== Arabidopsis thaliana Uncharacterized protein At1g15270 (At1g15270) ==

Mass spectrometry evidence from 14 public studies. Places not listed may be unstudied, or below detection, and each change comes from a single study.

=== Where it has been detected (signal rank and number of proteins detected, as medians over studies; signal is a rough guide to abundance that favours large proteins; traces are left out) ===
- cell suspension culture  no. 720 of 4800 (1 study)
- rosette  no. 1200 of 2500 (1 study)
- cultured cells  no. 1700 of 4700 (2 studies, 200 to 3200)
- whole plant  no. 2700 of 4900 (3 studies, 1800 to 3200)
- seedling  no. 3100 of 5800 (4 studies, 1400 to 3700)

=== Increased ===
- rof1 rof2 double mutant Arabidopsis thaliana seedlings; heat acclimation (37 °C, 4.5 h) vs control 22 °C, rof1 rof2 double mutant: quantified only in double heat (n=3)

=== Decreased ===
- chromatin-enriched fraction of 5-day-old etiolated Arabidopsis thaliana al6 mutant seedling shoots; jasmonic acid vs control medium: quantified only in al6 control (n=3)

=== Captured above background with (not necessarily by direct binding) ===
- transgenic Arabidopsis thaliana seedlings expressing TurboID fusions, grown 16 days on 14N or 15N medium; BIN2-YFP-TurboID vs YFP-YFP-TurboID proximity labeling: 6.4× (n=2)